# 5568716 (Proteasome subunit beta) in Aedes aegypti [Q173N6]

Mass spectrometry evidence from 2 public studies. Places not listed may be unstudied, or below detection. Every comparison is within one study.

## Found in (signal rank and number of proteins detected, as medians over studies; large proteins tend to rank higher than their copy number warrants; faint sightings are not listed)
  embryo (Aedes aegypti with Wolbachia pipientis)	no. 300 of 1000 (1 study)
  testis (Aedes aegypti with Wolbachia pipientis)	no. 480 of 2400 (1 study)
  larva	no. 380 of 860 (1 study)